== Small molecules in periprosthetic tissue supernatant from mice 3 days after S. aureus implant infection of the knee ==

This model mimics a prosthetic joint infection. A nickel-titanium wire is inserted into the mouse femur through the knee, Staphylococcus aureus USA300 is inoculated at its tip, and a biofilm forms on the implant. Tissue around the implant was homogenized and cleared of cells, and the supernatant was extracted in methanol for untargeted hydrophilic-interaction LC-MS in negative ion mode.

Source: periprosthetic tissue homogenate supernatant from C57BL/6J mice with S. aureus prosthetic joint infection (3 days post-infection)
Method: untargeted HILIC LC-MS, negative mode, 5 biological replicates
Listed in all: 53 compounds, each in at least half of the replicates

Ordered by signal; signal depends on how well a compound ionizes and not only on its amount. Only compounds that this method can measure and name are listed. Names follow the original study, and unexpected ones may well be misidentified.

1. Lactic acid
2. Sorbitol
3. Hippuric acid
4. Galactose
5. Allantoin
6. Taurine
7. Succinic acid
8. Arachidonic acid
9. Malic acid
10. p-Cresol sulfate
11. Palmitelaidic acid
12. Xanthine
13. AMP
14. Glutamine
15. Serine
16. Docosahexaenoic acid
17. Erythritol
18. Glycine
19. Guaiacol sulfate
20. Homovanillic acid
21. Threonic acid
22. Benzoic acid
23. Threonine
24. 5-Methoxyindoleacetic acid
25. Eicosapentaenoic acid
26. Glucoheptitol
27. Phenylalanine
28. N-Acetylhistidine
29. Proline
30. Homoarginine
31. Anserine
32. Thymidine
33. O-Phosphoserine
34. Pentadecanoic acid
35. Deoxyuridine
36. Decanoic acid
37. Asparagine
38. Thymine
39. Myristoleic acid
40. Maleic acid
41. Galacturonic acid
42. Methionine
43. Levulinic acid
44. Isovaleric acid
45. Aconitic acid
46. gamma-Glu-Gln
47. Glutaric acid
48. Heptanoic acid
49. 12-HHT
50. LPE 20:4
51. 3-Hydroxyoctanoic acid
52. CDP-choline
53. Fructosylglycine

As at other infected sites, lactic acid far exceeds every other metabolite, consistent with glycolytic immune cells and low oxygen. Allantoin and xanthine are both products of purine breakdown. In mice, allantoin is the normal end product of uric acid oxidation.